NOD2 Nucleotide-binding oligomerization domain-containing protein 2, Homo sapiens

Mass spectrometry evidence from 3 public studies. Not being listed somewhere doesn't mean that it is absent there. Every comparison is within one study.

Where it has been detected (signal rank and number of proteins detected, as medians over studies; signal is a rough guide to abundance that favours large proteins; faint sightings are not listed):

• HepaRG cells | no. 79 of 2000 (1 study)
• ovarian tumor | no. 1500 of 8900 (1 study)

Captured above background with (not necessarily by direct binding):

• anti-FLAG pull-downs from human HEK293T cells expressing FLAG-tagged constructs; wild-type NOD2 pull-down vs RFP control: 5500x (n=3)
• anti-FLAG pull-downs from human HEK293T cells expressing FLAG-tagged constructs; NOD2 p.E54K pull-down vs RFP control: 1800x (n=3)
• anti-FLAG pull-downs from human HEK293T cells expressing FLAG-tagged constructs; NOD2 p.L1007fsX1008 pull-down vs RFP control: 1400x (n=3)